**Protein FAM151A (LOC615989), Bos taurus**

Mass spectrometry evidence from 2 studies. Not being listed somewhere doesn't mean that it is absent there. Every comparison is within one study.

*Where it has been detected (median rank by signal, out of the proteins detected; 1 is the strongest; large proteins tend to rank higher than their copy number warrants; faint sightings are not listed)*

blastocyst	#190 of 2000 (1 study)
embryo	#1000 of 1700 (1 study)

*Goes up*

pools of 4 in vivo-developed embryos from Holstein donor cows | blastocyst vs 8-12 cell stage | 17× (n=4)